dynlt3 (Dynein light chain Tctex-type 1), Danio rerio

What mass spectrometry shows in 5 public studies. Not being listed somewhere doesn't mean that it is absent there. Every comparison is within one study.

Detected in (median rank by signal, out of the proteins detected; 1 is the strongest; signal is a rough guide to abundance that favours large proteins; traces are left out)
endothelial cells	no. 650 of 2000 (1 study)
PAC2 cells	no. 2500 of 6400 (1 study)
eye	no. 1700 of 2700 (1 study)
larval trunk	no. 2500 of 5700 (1 study)
ventricle	no. 2500 of 5000 (1 study)
atrium	no. 3100 of 5300 (1 study)